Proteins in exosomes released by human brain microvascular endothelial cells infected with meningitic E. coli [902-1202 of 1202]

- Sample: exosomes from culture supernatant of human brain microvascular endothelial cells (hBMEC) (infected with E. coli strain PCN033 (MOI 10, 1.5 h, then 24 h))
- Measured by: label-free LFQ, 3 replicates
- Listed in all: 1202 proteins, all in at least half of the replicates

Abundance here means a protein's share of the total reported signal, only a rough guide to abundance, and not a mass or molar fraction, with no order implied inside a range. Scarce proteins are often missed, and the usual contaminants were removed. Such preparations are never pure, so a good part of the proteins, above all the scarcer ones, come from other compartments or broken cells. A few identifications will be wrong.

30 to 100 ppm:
ABCC1: annotated in: cell membrane and basolateral cell membrane; ACAT2: annotated in: cytoplasm and cytosol; AKR7A2: annotated in: mitochondrion and Golgi; ATL3: annotated in: endoplasmic reticulum; CACYBP: annotated in: nucleus and cytoplasm; CD58: annotated in: cell membrane; CDK5: annotated in: cytoplasm and nucleus; CHD4: annotated in: nucleus and cytoplasm.
CHMP3: annotated in: cytoplasm and cytosol; CLSTN1: annotated in: postsynaptic cell membrane and endoplasmic reticulum; CLUH: annotated in: cytoplasm and cytoplasmic granule; COPS4: annotated in: cytoplasm and nucleus; COPS5: annotated in: cytoplasm and cytosol; CSNK1A1: annotated in: cytoplasm and cytoskeleton; CXADR: annotated in: cell membrane and basolateral cell membrane; DDX1: annotated in: nucleus and cytoplasm.
DEK: annotated in: nucleus; DOCK7: annotated in: cell projection and axon; EBI3: annotated in: secreted; EIF3K: annotated in: nucleus and cytoplasm; ESD: annotated in: cytoplasm and cytoplasmic vesicle; ESYT1: annotated in: endoplasmic reticulum and cell membrane; EXTL2: annotated in: endoplasmic reticulum and secreted; F11R: annotated in: cell junction and tight junction.
GAR1: annotated in: nucleus and nucleolus; GCLM; GDI1: annotated in: cytoplasm and Golgi; GPS1: annotated in: cytoplasm and nucleus; GRB2: annotated in: nucleus and cytoplasm; GRHPR; GTF2I; HNRNPA0: annotated in: nucleus.
JAG1: annotated in: membrane and cell membrane; KIRREL1: annotated in: cell membrane; KTN1: annotated in: endoplasmic reticulum; LASP1: annotated in: cytoplasm and cell cortex; LMNB2: annotated in: nucleus; LUC7L2: annotated in: nucleus and nucleoplasm; MELTF: annotated in: cell membrane; MVD: annotated in: cytoplasm.
NCAPH: annotated in: nucleus and cytoplasm; NCS1: annotated in: Golgi and postsynaptic density; NPC1: annotated in: late endosome membrane and lysosome; PHPT1: annotated in: cytoplasm; PLD2: annotated in: cell membrane; POLR2A: annotated in: nucleus and cytoplasm; PPP2R2A; PTK7: annotated in: membrane and cell junction.
RAB3B: annotated in: cell membrane and Golgi; RAB5A: annotated in: cell membrane and early endosome membrane; RAP2B: annotated in: recycling endosome membrane; RBM39: annotated in: nucleus; ROCK2: annotated in: cytoplasm and cell membrane; RPL21: annotated in: cytoplasm and cytosol; SAP18: annotated in: nucleus and cytoplasm; SERINC5: annotated in: cell membrane and cytoplasm.
SLC4A2: annotated in: apical cell membrane and basolateral cell membrane; SLC5A6: annotated in: cell membrane and apical cell membrane; SLC7A1: annotated in: cell membrane; SMC1A: annotated in: nucleus and chromosome; SNX27: annotated in: early endosome membrane and cytoplasm; SPINT2: annotated in: cell membrane and cytoplasm; SRP72: annotated in: cytoplasm and endoplasmic reticulum; SVIP/CCDC194: annotated in: membrane and smooth endoplasmic reticulum membrane.
TBCB: annotated in: cytoplasm and cytoskeleton; TP53BP1: annotated in: nucleus and chromosome; TRAF2: annotated in: cytoplasm; UBA6; UGT2B10/UGT2B28/UGT2B11: annotated in: microsome membrane and endoplasmic reticulum; VASP; VPS29: annotated in: cytoplasm and membrane; WASF2: annotated in: cytoplasm and cytoskeleton.
WSCD1: annotated in: Golgi.

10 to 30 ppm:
ABCF1: annotated in: cytoplasm and nucleus; ACACA: annotated in: cytoplasm and cytosol; ACADVL: annotated in: mitochondrion; ACP2: annotated in: lysosome; ADRM1: annotated in: cytoplasm and nucleus; AHSA1: annotated in: cytoplasm and cytosol; ALDH1A3: annotated in: cytoplasm; AMPD2; ANP32A/ANP32B: annotated in: nucleus and cytoplasm; ARHGAP1: annotated in: cytoplasm; ARHGEF1: annotated in: cytoplasm and membrane; ARHGEF2: annotated in: cytoplasm and cytoskeleton; ARL2: annotated in: mitochondrion and cytoplasm; ARL6IP5: annotated in: endoplasmic reticulum and cell membrane; ARPC5: annotated in: cytoplasm and cytoskeleton; ATP6V0A1: annotated in: cytoplasmic vesicle and clathrin-coated vesicle membrane; AURKA: annotated in: cytoplasm and cytoskeleton; AXL: annotated in: cell membrane; BAG6: annotated in: cytoplasm and cytosol; BCAS2: annotated in: nucleus and nucleolus; CALD1: annotated in: cytoplasm and cytoskeleton.
CAPN7: annotated in: nucleus; CCBE1: annotated in: secreted; CDC23; CDC27: annotated in: nucleus and cytoplasm; CFAP20: annotated in: nucleus and cytoplasm; CHMP2B: annotated in: cytoplasm and cytosol; CHMP4A: annotated in: cytoplasmic vesicle membrane and late endosome membrane; CHST7: annotated in: Golgi; CKAP5: annotated in: cytoplasm and cytoskeleton; CNN2; COPZ1: annotated in: cytoplasm and Golgi; CRTAP: annotated in: secreted and extracellular space; CRYZ: annotated in: cytoplasm; CSRP1: annotated in: nucleus; CTSD: annotated in: lysosome and melanosome; DAGLB: annotated in: cell membrane; DCTN4: annotated in: cytoplasm and cytoskeleton; DDX6: annotated in: cytoplasm and p-body; DKC1: annotated in: nucleus and nucleolus; DKFZp686C21137; DNAJC7: annotated in: cytoplasm and nucleus.
DNM1L: annotated in: cytoplasm and cytosol; DRG1: annotated in: nucleus and cytoplasm; DSC2: annotated in: cell membrane and cell junction; ECPAS: annotated in: endoplasmic reticulum and endosome; EEF1B2; ELOB: annotated in: nucleus; EPCAM: annotated in: lateral cell membrane and cell junction; ERBIN: annotated in: cell junction and hemidesmosome; ERH: annotated in: nucleus; FAM120A: annotated in: cytoplasm and cell membrane; FAM3C: annotated in: secreted and cytoplasmic vesicle; FARP1: annotated in: cell membrane and synapse; FDPS: annotated in: cytoplasm; FEN1: annotated in: nucleus and nucleolus; FERMT2: annotated in: cytoplasm and cell cortex; FGFBP1: annotated in: secreted and extracellular space; FRMD4A: annotated in: cytoplasm and cytoskeleton; GEMIN4: annotated in: cytoplasm and nucleus; GIT1: annotated in: cytoplasm and synapse; GLB1: annotated in: lysosome and cytoplasm; GLMN.
HLA-C: annotated in: cell membrane and endoplasmic reticulum; HSD17B12: annotated in: endoplasmic reticulum; HSPE1: annotated in: mitochondrion; IDE: annotated in: cytoplasm and cytosol; IGFBP7: annotated in: secreted; IPO4: annotated in: cytoplasm and nucleus; IPO8: annotated in: cytoplasm and nucleus; IRF2BPL/IRF2BP2: annotated in: nucleus; KCNN4: annotated in: cell membrane and cell projection; KPNA1: annotated in: cytoplasm and nucleus; LANCL1: annotated in: cytoplasm and cell membrane; LPAR1: annotated in: cell surface and cell membrane; LRP1: annotated in: cell membrane and membrane; LRRFIP1/LRRFIP2: annotated in: nucleus and cytoplasm; LUC7L3: annotated in: nucleus; LYN: annotated in: cell membrane and nucleus; MAP4: annotated in: cytoplasm and cytoskeleton; METAP1: annotated in: cytoplasm; MRC2: annotated in: membrane; MSH6: annotated in: nucleus and chromosome; MTREX: annotated in: nucleus and nucleoplasm.
MYBBP1A: annotated in: cytoplasm and nucleus; NAA10: annotated in: cytoplasm and nucleus; NAA15: annotated in: cytoplasm and nucleus; NACA: annotated in: cytoplasm and nucleus; NEDD4L: annotated in: cytoplasm and Golgi; NF1: annotated in: nucleus and nucleolus; NOTCH2: annotated in: cell membrane and nucleus; NSF: annotated in: cytoplasm; NUP93: annotated in: nucleus and nuclear pore complex; P3H1: annotated in: endoplasmic reticulum and secreted; PAFAH1B2: annotated in: cytoplasm; PAFAH1B3: annotated in: cytoplasm; PDGFC: annotated in: cytoplasm and cytosol; PDIA4: annotated in: endoplasmic reticulum and melanosome; PDIA6: annotated in: endoplasmic reticulum and cell membrane; PEBP1: annotated in: cytoplasm; PFDN5: annotated in: nucleus and cytoplasm; PFKFB3; PFN2: annotated in: cytoplasm and cytoskeleton; PHF6: annotated in: nucleus and nucleolus; PIP5K1A: annotated in: cell membrane and cytoplasm.
PLD3: annotated in: endoplasmic reticulum and lysosome; PLS3: annotated in: cytoplasm; PLXNA1: annotated in: cell membrane; PPP1CB: annotated in: cytoplasm and nucleus; PPP2R5C: annotated in: nucleus and chromosome; PPP2R5D: annotated in: cytoplasm and nucleus; PRKCI: annotated in: cytoplasm and membrane; PRPF4: annotated in: nucleus; PRPF6: annotated in: nucleus and nucleoplasm; PSME1; PSMG1: annotated in: cytoplasm and endoplasmic reticulum; RAB5B: annotated in: cell membrane and early endosome membrane; RBX1: annotated in: cytoplasm and nucleus; RGS19: annotated in: membrane; RHOF: annotated in: cell membrane and cytoplasm; RNF213: annotated in: cytoplasm and cytosol; RO60: annotated in: cytoplasm; RPA1: annotated in: nucleus and pml body; RPS28: annotated in: cytoplasm and cytosol; RRP12: annotated in: nucleus and nucleolus; RRP9: annotated in: nucleus and nucleolus.
SAFB: annotated in: nucleus; SBDS: annotated in: cytoplasm and nucleus; SCARB1: annotated in: cell membrane and membrane; SEC23A: annotated in: cytoplasmic vesicle and copii-coated vesicle membrane; SEPTIN10: annotated in: cytoplasm and cytoskeleton; SF3A2: annotated in: nucleus; SH3BP4: annotated in: membrane and clathrin-coated pit; SHISA2: annotated in: endoplasmic reticulum; SLC12A2: annotated in: basolateral cell membrane; SLC19A1: annotated in: cell membrane and apical cell membrane; SLC39A10: annotated in: cell membrane and apical cell membrane; SLC5A3: annotated in: apical cell membrane and basolateral cell membrane; SLK: annotated in: cytoplasm; SMURF2: annotated in: nucleus and cytoplasm; SNU13: annotated in: nucleus and nucleolus; SNX17: annotated in: cytoplasm and early endosome; SNX2: annotated in: early endosome membrane and cell projection; SNX3: annotated in: early endosome and cytoplasmic vesicle; SNX5: annotated in: endosome and early endosome; SORL1: annotated in: Golgi and endosome membrane; SQOR: annotated in: mitochondrion.
SRP14: annotated in: cytoplasm; SRP54: annotated in: nucleus and cytoplasm; SRRM1: annotated in: nucleus; SRRT: annotated in: nucleus and nucleoplasm; SRSF1: annotated in: cytoplasm and nucleus; SRSF11: annotated in: nucleus; SSC5D: annotated in: secreted and cytoplasm; STAM: annotated in: cytoplasm and early endosome membrane; STUB1: annotated in: cytoplasm and nucleus; STX12: annotated in: endosome membrane and Golgi; STX3: annotated in: apical cell membrane and nucleus; SUGT1: annotated in: cytoplasm and nucleus; SUPT5H: annotated in: nucleus; TBCD: annotated in: cell junction and tight junction; TBCE/CHTF18: annotated in: cytoplasm and cytoskeleton; TMED2: annotated in: cytoplasmic vesicle membrane and cytoplasmic vesicle; TMED4: annotated in: endoplasmic reticulum; TMED5: annotated in: endoplasmic reticulum and Golgi; TMEM165: annotated in: Golgi; TNFAIP3: annotated in: cytoplasm and nucleus; TNPO3: annotated in: nucleus and cytoplasm.
TPBG: annotated in: cell membrane; TPR: annotated in: nucleus and nuclear pore complex; TUFM: annotated in: mitochondrion; UPF1: annotated in: cytoplasm and p-body; USP7: annotated in: nucleus and cytoplasm; VAPA: annotated in: endoplasmic reticulum and cell membrane; VTI1B: annotated in: early endosome membrane and late endosome membrane; WDR18: annotated in: nucleus and nucleolus; WNT5B: annotated in: secreted and extracellular space; XPO7: annotated in: cytoplasm and nucleus; XRN2: annotated in: nucleus and nucleolus; ZC3HAV1: annotated in: cytoplasm and nucleus; ZDHHC5: annotated in: cell membrane and synapse.

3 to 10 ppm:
ADAMTSL5: annotated in: secreted and extracellular space; ADAR: annotated in: cytoplasm and nucleus; ADK: annotated in: nucleus and cytoplasm; ATRN: annotated in: cell membrane and secreted; CARS1: annotated in: cytoplasm; CBX3: annotated in: nucleus; CCDC22: annotated in: endosome and cytoplasm; CEMIP2: annotated in: cell membrane; CHERP: annotated in: cytoplasm and perinuclear region; CTCF: annotated in: nucleus and nucleoplasm; EIF4B.
FAS: annotated in: cell membrane and membrane raft; FAT1: annotated in: cell membrane and nucleus; FAU: annotated in: cytoplasm and nucleus; GEMIN5: annotated in: nucleus and nucleoplasm; GOLIM4: annotated in: Golgi and endosome membrane; GPX4: annotated in: mitochondrion and cytoplasm; H1-2: annotated in: nucleus and chromosome; IPO11: annotated in: cytoplasm and nucleus; ITPA: annotated in: cytoplasm; LAP3: annotated in: cytoplasm; LARP7: annotated in: nucleus and nucleoplasm.
LRRC1: annotated in: cytoplasm and membrane; OCC1; PEF1: annotated in: cytoplasm and endoplasmic reticulum; PNN: annotated in: nucleus and cell junction; RAI14: annotated in: cytoplasm and cytoskeleton; RELN: annotated in: secreted and extracellular space; SKP1; SLC20A1: annotated in: cell membrane; SMARCA5: annotated in: nucleus and chromosome; SMARCD2: annotated in: nucleus; SNRNP40: annotated in: nucleus.
SREK1: annotated in: nucleus; STK26: annotated in: cytoplasm and Golgi; TES: annotated in: cytoplasm and cell junction; TPM1; TRIOBP: annotated in: nucleus and cytoplasm; TSN: annotated in: cytoplasm and nucleus; USP14: annotated in: cytoplasm and cell membrane; VDAC1: annotated in: mitochondrion and cell membrane; VPS25: annotated in: cytoplasm and endosome membrane; WDR81: annotated in: early endosome membrane and late endosome membrane; ZNF322/ZNF573/ZNF227/…: annotated in: cytoplasm and nucleus.

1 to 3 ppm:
H2AC21: annotated in: nucleus and chromosome; LTBP1: annotated in: secreted and extracellular space; NAE1: annotated in: cell membrane.